## Mycobacterium tuberculosis Rv3196A Uncharacterized protein

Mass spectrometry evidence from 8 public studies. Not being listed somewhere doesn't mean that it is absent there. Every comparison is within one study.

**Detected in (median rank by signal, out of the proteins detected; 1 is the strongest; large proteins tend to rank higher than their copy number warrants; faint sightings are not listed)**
cultured cells	rank 620 of 2100 (7 studies, 510 to 1300)

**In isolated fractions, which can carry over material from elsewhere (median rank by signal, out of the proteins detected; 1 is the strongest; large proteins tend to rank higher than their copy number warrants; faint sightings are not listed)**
cultured cells, culture medium	rank 190 of 760 (2 studies, 180 to 210)

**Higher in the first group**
culture filtrate of Mycobacterium tuberculosis clinical isolate S169 cultures | acid stress pH 4.5 vs pH 6.5 | 1.9× (n=3)